# G protein-activated inward rectifier potassium channel 3 (Kcnj9), Mus musculus

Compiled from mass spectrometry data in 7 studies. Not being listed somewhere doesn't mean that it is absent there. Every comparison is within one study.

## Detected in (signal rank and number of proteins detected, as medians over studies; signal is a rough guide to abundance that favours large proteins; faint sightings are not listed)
* nucleus accumbens | no. 3200 of 5400 (1 study)
* brain | no. 3400 of 5900 (3 studies, 2200 to 4000)
* cerebral cortex | no. 3900 of 6600 (3 studies, 3700 to 4900)
* hippocampus | no. 5500 of 8400 (1 study)

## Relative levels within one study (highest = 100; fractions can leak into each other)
* brain 100, kidney 12, liver 8

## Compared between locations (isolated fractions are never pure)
* Mus musculus; kidney vs brain: 8.6× lower (n=2)
* Mus musculus; liver vs brain: 12× lower (n=2)